# Oryza sativa Ubiquinol oxidase 1a, mitochondrial (AOX1A)

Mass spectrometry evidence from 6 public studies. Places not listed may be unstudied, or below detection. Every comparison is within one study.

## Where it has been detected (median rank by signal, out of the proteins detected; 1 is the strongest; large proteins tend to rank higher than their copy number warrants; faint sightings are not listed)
- anther; no. 1000 of 2000 (1 study)
- leaf; no. 3300 of 6800 (4 studies, 590 to 4200)
- seedling; no. 2700 of 4200 (1 study)